Title: Aldehyde dehydrogenase2 (rf2b), Zea mays

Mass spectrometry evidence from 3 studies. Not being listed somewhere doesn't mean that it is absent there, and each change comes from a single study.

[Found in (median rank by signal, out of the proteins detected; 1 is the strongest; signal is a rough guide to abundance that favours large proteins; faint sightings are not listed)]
* root [no. 620 of 1600 (2 studies, 560 to 670)]
* leaf [no. 910 of 1500 (1 study)]

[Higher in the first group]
* callus induced in culture from immature zygotic embryos of maize Tuxpeño VS-535 vs immature zygotic embryos of maize Tuxpeño VS-535; callus induced from immature embryo (one month) vs immature embryo: quantified only in Callus from immature (n=3)
* leaves of popcorn maize seedlings of the osmotic-tolerant inbred line 1824-2; PEG osmotic stress vs control in tolerant line: 1.8-fold (n=3)
* leaves of popcorn maize seedlings of the osmotic-sensitive inbred line 1877-3; PEG osmotic stress vs control in sensitive line: 2.7-fold (n=3)